# Ppan (Suppressor of SWI4 1 homolog), Mus musculus

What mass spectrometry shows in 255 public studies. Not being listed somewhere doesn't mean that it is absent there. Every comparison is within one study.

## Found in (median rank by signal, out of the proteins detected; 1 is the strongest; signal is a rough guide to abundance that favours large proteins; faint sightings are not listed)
- MH22a cells: no. 770 of 6300 (1 study)
- induced regulatory T cells: no. 820 of 3800 (1 study)
- NSC-34 cells: no. 1200 of 6300 (1 study)
- N9 microglia: no. 1200 of 6300 (1 study)
- pluripotent stem cells: no. 1200 of 7000 (1 study)
- Neuro-2a cells: no. 1100 of 5200 (4 studies, 960 to 2000)
- BMA3.1A7 cells: no. 1200 of 5500 (1 study)
- LLC cells: no. 1300 of 5500 (1 study)
- J774A.1 cells: no. 1300 of 5900 (1 study)
- muscle satellite cells: no. 900 of 2700 (1 study)
- LM3 cells: no. 1300 of 5800 (1 study)
- activated B cells: no. 1600 of 7800 (2 studies, 1000 to 2100)
- lymph node T cells: no. 1500 of 7000 (1 study)
- retinal progenitor cells: no. 1300 of 4700 (1 study)
- blood progenitor cells: no. 1800 of 8300 (1 study)
- CGR8 cells: no. 1500 of 6000 (1 study)
- BV-2 cells: no. 1600 of 6200 (3 studies, 1500 to 2400)
- hematopoietic progenitor cells: no. 1600 of 6600 (1 study)
- activated CD4+ T cells: no. 1400 of 4600 (2 studies, 1100 to 1600)
- MEF cells: no. 1500 of 5100 (1 study)
- CD8+ T cells: no. 1700 of 6600 (13 studies, middle half 1300 to 1800)
- embryonic stem cells: no. 1500 of 4900 (26 studies, middle half 1200 to 1700)
- IMG microglial cells: no. 1800 of 7700 (2 studies, 1600 to 2100)
- gastruloids: no. 1500 of 5000 (1 study)
- blastocyst: no. 1500 of 5100 (2 studies, 1100 to 2000)
- spermatogonia: no. 1700 of 5900 (2 studies, 1200 to 2100)
- MutuDC cells: no. 1800 of 6400 (1 study)
- Paneth cells (Mus musculus with Salmonella enterica): no. 1600 of 4600 (1 study)
- anterior presomitic mesoderm: no. 2000 of 7500 (1 study)
- Paneth cells: no. 1600 of 4600 (1 study)
- T cells: no. 1800 of 6100 (3 studies, 1700 to 2200)
- posterior presomitic mesoderm: no. 2000 of 7400 (1 study)
- E0771 cells: no. 1900 of 6000 (1 study)
- Hoxb8 progenitor cells: no. 1700 of 4800 (1 study)
- ML-1 cells: no. 2000 of 7000 (1 study)
- Hoxb8-FL cells: no. 1200 of 2600 (1 study)
- Ba/F3 cells: no. 1700 of 4900 (3 studies, 1600 to 1800)
- naive CD4+ T cells: no. 1600 of 4200 (2 studies, 1000 to 2200)
- somites: no. 2200 of 7500 (1 study)
- preCFU-E bone marrow progenitors: no. 1700 of 4400 (1 study)
- naive CD8+ T cells: no. 1700 of 4700 (2 studies, 1700 to 1800)
- immortalized macrophages: no. 1800 of 4900 (1 study)
- lung tumor-derived cells: no. 1100 of 1800 (1 study)
- CLU177 cells: no. 1700 of 4100 (1 study)
- KP-1 cells: no. 1600 of 3600 (1 study)
- cytotoxic T cells: no. 2200 of 6600 (5 studies, 1400 to 2400)
- embryo: no. 2000 of 5400 (2 studies, 1800 to 2200)
- spinal cord stem cell cultures: no. 1900 of 4900 (1 study)
- AML12 cells: no. 2100 of 5800 (2 studies, 2000 to 2200)
- colon epithelium (Mus musculus with Citrobacter rodentium): no. 2200 of 6300 (1 study)
- pancreatic cancer organoids: no. 2000 of 5100 (1 study)
- ileum: no. 2300 of 6100 (1 study)
- RAW264.7 cells: no. 2100 of 5100 (4 studies, 1700 to 2500)
- embryonic fibroblasts: no. 2300 of 6400 (19 studies, middle half 2000 to 2600)
- spermatocytes: no. 2400 of 7000 (1 study)
- NIH-3T3 cells: no. 2100 of 5300 (6 studies, 1700 to 2700)
- immortalized bone marrow-derived macrophages: no. 2000 of 4400 (5 studies, 1700 to 2700)
- Y1 cells: no. 1700 of 3400 (1 study)
- Hepa 1-6 cells: no. 2300 of 6100 (2 studies, 2000 to 2600)
- primary myoblasts: no. 2100 of 5000 (2 studies, 1200 to 3000)
- Pfa1 embryonic fibroblasts: no. 1600 of 2800 (1 study)
- spinal cord macrophages: no. 2800 of 8400 (1 study)
- B16-F10 cells: no. 2700 of 7400 (1 study)
- intestinal organoids: no. 2300 of 5300 (2 studies, 2100 to 2400)
- CD4+ T cells: no. 2700 of 7100 (5 studies, 1400 to 4100)
- pre-B cells: no. 1800 of 3100 (1 study)
- proximal colon: no. 2500 of 5900 (1 study)
- head: no. 2400 of 5800 (1 study)
- preMegE bone marrow progenitors: no. 2100 of 4200 (1 study)
- T-cell blasts: no. 2100 of 4100 (1 study)
- colon epithelial cells: no. 2700 of 6800 (3 studies, 2000 to 3500)
- distal colon: no. 2500 of 6000 (1 study)
- bEnd.3 cells: no. 2400 of 5600 (1 study)
- fibroblasts: no. 2600 of 6400 (2 studies, 2000 to 3200)
- thoracic aorta: no. 2900 of 7900 (1 study)
- B cells: no. 2600 of 6000 (3 studies, 2100 to 4400)
- spleen B cells: no. 2600 of 5900 (2 studies, 2500 to 2700)
- Th17 cells: no. 2300 of 4600 (2 studies, 1900 to 2700)
- B16 cells: no. 2500 of 5600 (1 study)
- muscle stem cells: no. 2800 of 6900 (1 study)
- osteoclasts: no. 2000 of 3400 (1 study)
- spinal cord neural stem cells: no. 2500 of 5400 (1 study)
- marginal zone B cells: no. 2400 of 4900 (1 study)
- splenic marginal zone B cells: no. 2400 of 4900 (1 study)
- paw skin: no. 2900 of 6900 (2 studies, 1300 to 4600)
- small cell lung cancer cells: no. 2700 of 5700 (1 study)
- natural killer cells: no. 2400 of 4600 (2 studies, 2400 to 2500)
- Pfa1 cells: no. 2300 of 4100 (1 study)
- spleen: no. 3200 of 7800 (6 studies, 2500 to 5700)
- AML cells: no. 2700 of 5600 (1 study)
- lineage-negative bone marrow cells: no. 2300 of 4000 (1 study)
- RAW264.7 cells (Mus musculus with Streptococcus suis): no. 2000 of 2800 (1 study)
- GT1-7 cells: no. 2400 of 4200 (1 study)
- kidney medullary cells: no. 2500 of 4200 (1 study)
- stomach: no. 3500 of 8000 (2 studies, 3000 to 4000)
- ovary: no. 3000 of 5900 (1 study)
- lung tumor: no. 3000 of 5500 (1 study)
- cortical astrocytes: no. 3300 of 6500 (1 study)
- mIMCD-3 cells: no. 3000 of 5100 (2 studies, 2500 to 3400)
- pancreatic epithelial cells: no. 3100 of 5400 (1 study)
- cancer-associated fibroblasts: no. 3100 of 5500 (1 study)
- hepatoma cells: no. 3900 of 8600 (1 study)
- mast cells: no. 3500 of 6600 (1 study)
- Th2 cells: no. 3700 of 7200 (2 studies, 2500 to 4900)
- cultured microglia: no. 3600 of 7000 (1 study)
- pancreatic cancer cells: no. 3700 of 7100 (1 study)
- neural stem cells: no. 3400 of 6000 (2 studies, 2100 to 4700)
- liver: no. 3700 of 7000 (12 studies, middle half 3300 to 4400)
- gastric epithelial cells: no. 2900 of 4400 (1 study)
- colon: no. 4200 of 8800 (3 studies, 3200 to 4500)
- pancreas: no. 3900 of 7400 (2 studies, 2700 to 5100)
- small intestine epithelium: no. 3200 of 4900 (1 study)
- tenocytes: no. 3600 of 6200 (1 study)
- testis: no. 4500 of 8900 (2 studies, 4200 to 4800)
- jejunum: no. 4200 of 7600 (2 studies, 2600 to 5800)
- thymus: no. 4300 of 7900 (2 studies, 3300 to 5400)
- C2C12 cells: no. 3800 of 6100 (2 studies, 3400 to 4200)
- brown adipose tissue: no. 4500 of 7900 (1 study)
- cortical neurons: no. 4100 of 6600 (2 studies, 2400 to 5900)
- glomeruli: no. 5100 of 9700 (1 study)
- glomerulus: no. 4500 of 7400 (2 studies, 3900 to 5100)
- bone marrow-derived macrophages: no. 4200 of 6200 (3 studies, 4000 to 4300)
- intestinal epithelial cells: no. 4600 of 7300 (1 study)
- γδT17 cells: no. 4200 of 6100 (1 study)
- kidney: no. 5000 of 8200 (3 studies, 4200 to 6400)
- lung: no. 5400 of 9100 (2 studies, 4900 to 5800)
- hepatocytes: no. 4800 of 7100 (2 studies, 4500 to 5200)
- visceral adipose tissue: no. 5400 of 8700 (1 study)
- subcutaneous adipose tissue: no. 5400 of 8700 (1 study)
- kidney glomerulus: no. 5500 of 8800 (1 study)
- intestine: no. 5600 of 8000 (1 study)
- striatum: no. 6000 of 8800 (1 study)
- brain: no. 6600 of 9900 (1 study)

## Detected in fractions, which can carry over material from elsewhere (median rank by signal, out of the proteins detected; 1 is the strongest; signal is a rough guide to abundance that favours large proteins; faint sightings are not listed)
- pluripotent stem cells, chromatin: no. 210 of 5600 (1 study)
- leptotene/zygotene spermatocytes, chromatin: no. 150 of 1700 (1 study)
- embryonic stem cells, nucleus: no. 340 of 6700 (1 study)
- embryonic stem cells, acid-extracted histones: no. 170 of 1200 (1 study)
- embryonic stem cells, chromatin: no. 390 of 3400 (6 studies, 180 to 540)
- embryonic stem cells, mitotic chromosomes: no. 410 of 3100 (1 study)
- early differentiated embryonic stem cells, chromatin: no. 640 of 4200 (1 study)
- epiblast stem cells, chromatin: no. 690 of 4000 (1 study)
- embryonic fibroblasts, chromatin gradient fraction 2: no. 560 of 1900 (1 study)
- stem cells, chromatin: no. 1200 of 4600 (1 study)
- mesothelial cells, membranes: no. 1500 of 6000 (1 study)
- C2C12 cells, nucleus: no. 1500 of 5800 (1 study)

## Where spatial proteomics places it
- nucleus: liver, RAW264.7 cells
- nucleus, non-chromatin: E14TG2a cells

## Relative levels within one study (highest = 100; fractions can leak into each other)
- blastocyst 100, 8-cell embryo 64, morula 57, 4-cell embryo 20, down to MII oocytes 9
- BV-2 cells 100, microglia 20, cultured microglia 12
- liver 100, kidney 60, brain 38
- paw skin 100, dorsal root ganglion 6
- fractions of neural stem cells: nucleus 100, whole 28, cytosol 20

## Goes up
- 8-cell embryo vs 4-cell embryo, in mouse oocytes and preimplantation embryos: 2.7x (n=3)
- LPS + IL-4 stimulation vs naive, in primary B cells from mouse lymph nodes, activated in culture: 2.8x (n=3)
- activated vs naive, in primary B cells from mouse lymph nodes: 1.8x (n=3)
- LPS and IL-4 (24 h) vs naive, in CD19+ B cells sorted from lymph nodes of adult C57BL/6 mice: 3x (n=3)
- anti-CD40 (40 h) vs naive, in B cells purified from lymph nodes of adult C57BL/6 mice: 1.7x (n=3)
- anti-CD40 + IL-4 (40 h) vs naive, in B cells purified from lymph nodes of adult C57BL/6 mice: 4x (n=3)
- anti-IgM (40 h) vs naive, in B cells purified from lymph nodes of adult C57BL/6 mice: 3.2x (n=3)
- anti-IgM + anti-CD40 (40 h) vs naive, in B cells purified from lymph nodes of adult C57BL/6 mice: 3.5x (n=3); this study has 2 more such comparisons
- blastocyst vs full-grown oocyte, in blastocysts from C57BL/6J female x PWK/PhJ male mice, cultured in vitro from 8-cell embryos vs full-grown oocytes of C57BL/6J female mice: quantified only in Blastocyst (n=2)
- CD3/CD28 activation for 24 h vs non-stimulated, empty vector, in primary CD4+ T cells from mice transduced with an empty vector: 2.3x (n=4)
- CD3/CD28 activation for 48 h vs non-stimulated, empty vector, in primary CD4+ T cells from mice transduced with an empty vector: 2.4x (n=4)
- CD3/CD28 stimulation for 48 h vs not stimulated, Foxk1 knockout, in CD8+ T cells from wild-type mice: 1.9x (n=4)
- wild-type C. rodentium-attached cells (6 dpi) vs uninfected, in EpCAM+ colonic epithelial cells sorted from distal colon of C57BL/6 mice: 1.6x (n=3)
- CRM12 C. rodentium-attached cells (6 dpi) vs uninfected, in EpCAM+ colonic epithelial cells sorted from distal colon of C57BL/6 mice: 1.9x (n=3)
- ZNG1 mutant vs wild type, both with Beng50, in cultured mouse cells with mutant ZNG1 vs cultured mouse cells with wild-type ZNG1: 1.7x (n=4)
- CYLD-deficient vs wild-type, day 4 of reprogramming, in mouse embryonic fibroblasts and early iPSC colonies during reprogramming with Yamanaka factors: 1.8x (n=3)
- 72 h vs 0 h, in mouse embryonic stem cell-derived gastruloids: 1.5x (n=3)
- wild-type Citrobacter rodentium infection vs uninfected, in intestinal epithelial cells isolated from the colon of mice: 2.1x (n=2)
- Slc33a1 knockout with empty vector vs Slc33a1 cDNA add-back, in Slc33a1 knockout KPK mouse lung cancer cells: 2.1x (n=3)
- liver-specific Lonp1 knockout vs wild type, in liver of mice: 1.6x (n=3)
- low arginine vs normal arginine medium, both with DMSO, in mouse MBEC4 brain microvascular endothelial cells: 1.5x (n=3)
- 24 h activation with anti-CD3/CD28 vs resting, young mice, in naive CD4+ T cells purified from spleens of mice: 4.9x (n=3)
- valinomycin vs vehicle, in mouse NIH-3T3 fibroblasts: quantified only in Valinomycin (n=3)
- Pkp2 conditional knockout vs control, in right ventricle of mice: 1.9x (n=5)
- round spermatids vs late diplotene spermatocytes, in sorted male germ cells from mouse testis: 2.2x (n=3)
- spared nerve injury vs sham surgery, 14 days after, in sciatic nerve of 4-week-old male mice: quantified only in male 4w SNI d14 (n=6)

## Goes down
- Compound 27 Elovl1 inhibitor (7 days) vs vehicle, in membrane fraction of bone marrow cells from INR leukemic mice co-cultured with bone marrow endothelial cells: 1.7x (n=3)
- C. rodentium-attached vs non-attached cells, wild-type infection at 6 dpi, in EpCAM+ colonic epithelial cells sorted from distal colon of C57BL/6 mice: 2.2x (n=3)
- C. rodentium-attached vs non-attached cells, CRM12 infection at 6 dpi, in EpCAM+ colonic epithelial cells sorted from distal colon of C57BL/6 mice: 1.5x (n=3)
- oxaliplatin (50 uM, 48 h) vs vehicle, in cultured dorsal root ganglion explants of adult wild-type mice: 1.9x (n=4)
- CMTR1 conditional knockout (Emx1-Cre) vs wild type, in hippocampus of 10-week-old male mice: 1.4x (n=4)
- differentiated enterocyte-like state (Wnt inhibition with IWP-2) vs crypt-like state (Wnt stimulation with CHIR99021), in mini-gut organoids grown from mouse Lgr5+ intestinal stem cells in Matrigel: 7.5x (n=3)
- differentiated (Wnt inhibition, IWP-2) vs crypt-like (Wnt stimulation, CHIR99021), in mini-gut organoids grown in Matrigel from mouse Lgr5+ intestinal stem cells: 7.5x (n=3)
- 4 weeks vs 1 week of age, in kidney of C57BL/6J mice: 1.5x (n=10)
- IL-4 vs untreated, in cultured primary mouse mast cells: 1.5x (n=4)
- IgE and IL-4 vs untreated, in cultured primary mouse mast cells: 1.5x (n=4)
- valinomycin with oleic acid vs valinomycin alone, in mouse NIH-3T3 fibroblasts: 1.5x (n=3)
- early pachytene vs zygotene spermatocytes, in sorted male germ cells from mouse testis: 2.2x (n=3)
- cold (5 °C) vs thermoneutral (30 °C), 3 weeks, in subcutaneous white adipose tissue of male C57BL/6J mice: quantified only in sWAT thermoneutral (n=5)

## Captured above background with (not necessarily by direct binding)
- FUS pull-down vs control pull-down, in affinity pull-downs from cultured mouse cells: 3.3x (n=4)
- flow-sorted mitotic chromosomes vs mitotic lysate pellet, in mitotic lysate pellet of metaphase-arrested mouse E14Tg2a embryonic stem cells: 4.1x (n=3)
- wild-type SFPQ pull-down vs empty vector, in co-immunoprecipitations from mouse N2A cells expressing HA-tagged human SFPQ variants or empty vector: 2.2x (n=4)
- altSFPQ pull-down vs empty vector, in co-immunoprecipitations from mouse N2A cells expressing HA-tagged human SFPQ variants or empty vector: 2.3x (n=4)
- Biotin-pd7SK pull-down vs scrambled Biotin-scr control, in streptavidin pull-downs with biotinylated RNA oligonucleotides from lysate of mouse NSC-34 cells: 4.6x (n=3)
- FLAG-Trnp1 pull-down vs untagged Trnp1 control, in anti-FLAG pull-downs from nuclear extracts of mouse P19 cells expressing Trnp1: 3.7x (n=3)

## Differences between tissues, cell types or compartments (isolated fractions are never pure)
- liver vs brain, in Mus musculus: 2.6x higher (n=2)
- nucleus vs whole cell input, in mouse neural stem cells: 3.6x higher (n=4)
- nucleus vs cytosol, in mouse neural stem cells: 5x higher (n=4)
- pDC vs cDC2, in Mus musculus: 2x lower (n=4)
- exosomes vs parental cell lysate, in Mus musculus T-cell blasts: 22x lower (n=3)
- exosomes vs parental cell lysate, in Mus musculus T-cell blasts: 9.2x lower (n=3)

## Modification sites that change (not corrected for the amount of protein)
- S238 phosphorylation (Q91YU8): MEK inhibitor vs DMSO, in mouse Ba/F3 pro-B cells expressing JAK2 V617F: 3.3x lower (n=4)
- S238 phosphorylation (Q91YU8): etoposide (0.5 µM, 4 h) vs untreated, in mouse embryonic stem cells grown in SILAC medium: 1.7x lower (n=2)
- S240 phosphorylation (Q91YU8): MEK inhibitor vs DMSO, in mouse Ba/F3 pro-B cells expressing JAK2 V617F: 3.3x lower (n=4)